== VIT_03s0088g01040 – Aminotransferase class I/classII large domain-containing protein, Vitis vinifera ==

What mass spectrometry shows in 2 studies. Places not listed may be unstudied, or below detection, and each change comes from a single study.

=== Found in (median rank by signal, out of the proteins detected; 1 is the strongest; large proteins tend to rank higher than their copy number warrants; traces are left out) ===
- leaf; #450 of 2900 (1 study)
- young leaf; #430 of 2400 (1 study)
- leaf (Vitis vinifera with Grapevine red blotch virus); #490 of 3000 (1 study)
- young leaf (Vitis vinifera with Grapevine red blotch virus); #480 of 2400 (1 study)
- berry mesocarp; #580 of 1400 (1 study)
- leaf petiole (Vitis vinifera with Grapevine red blotch virus); #1600 of 4000 (1 study)
- leaf petiole; #1800 of 3900 (1 study)

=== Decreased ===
- berry mesocarp of Niagara Rosada grapevine; veraison vs pre-veraison: 3.2x (n=3)
- berry mesocarp of Niagara Rosada grapevine; post-veraison vs pre-veraison: 6x (n=3)
- berry mesocarp of Niagara Rosada grapevine; post-veraison vs veraison: 1.7x (n=3)